== Mus musculus Prr16 Protein Largen ==

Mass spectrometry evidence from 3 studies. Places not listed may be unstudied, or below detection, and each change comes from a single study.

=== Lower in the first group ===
* 24 h 2D culture of primary hepatocytes vs whole liver — primary hepatocytes isolated from liver of adult male C57BL/6NTac mice and 2D-cultured vs liver of adult male C57BL/6NTac mice — quantified only in Liver (n=8)

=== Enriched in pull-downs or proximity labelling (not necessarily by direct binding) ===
* PSD95 turboID vs cytosolic turboID — streptavidin pull-downs of biotinylated proteins from mouse cortical neurons — quantified only in PSD95 turboID (n=2)
* PSD95 intrabody-TurboID vs control TurboID, AppNL-G-F mice, 6 months — biotinylated proteins captured from hippocampal CA1 pyramidal neurons of mice — quantified only in APP 6m PSD95 (n=4)
* PSD95-TurboID in stratum radiatum vs control TurboID — biotinylated proteins captured from hippocampal CA1 of mice — quantified only in Stratum radiatum (n=4)
* PSD95 intrabody-TurboID vs control TurboID — biotinylated proteins captured from hippocampal CA1 pyramidal neurons of mice — quantified only in PSD95-TurboID (n=4)
* Homer1 intrabody-TurboID vs control TurboID — biotinylated proteins captured from hippocampal CA1 pyramidal neurons of mice — quantified only in Homer1-TurboID (n=4)